GAUT10 – Probable galacturonosyltransferase 10, Arabidopsis thaliana

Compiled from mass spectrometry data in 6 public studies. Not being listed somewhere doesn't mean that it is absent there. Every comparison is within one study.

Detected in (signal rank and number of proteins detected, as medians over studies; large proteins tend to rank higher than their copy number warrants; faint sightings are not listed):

root [no. 3200 of 7300 (2 studies, 2400 to 4100)]
seedling [no. 3200 of 5800 (2 studies, 2600 to 3800)]
shoot [no. 3400 of 6100 (2 studies, 2900 to 4000)]
whole plant [no. 6200 of 10000 (1 study)]

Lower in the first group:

seeds of Arabidopsis thaliana accession Cvi-0 | imbibed (48 h) vs after-ripened seeds, monosomal fraction | 3x (n=3)
seeds of Arabidopsis thaliana accession Cvi-0 vs seeds of Arabidopsis thaliana accession Col-0 | Cvi-0 vs Col-0, imbibed seeds, monosomal fraction | 2.1x (n=3)
seeds of Arabidopsis thaliana accession Cvi-0 vs seeds of Arabidopsis thaliana accession Col-0 | Cvi-0 vs Col-0, imbibed seeds, polysomal fraction | 3.3x (n=3)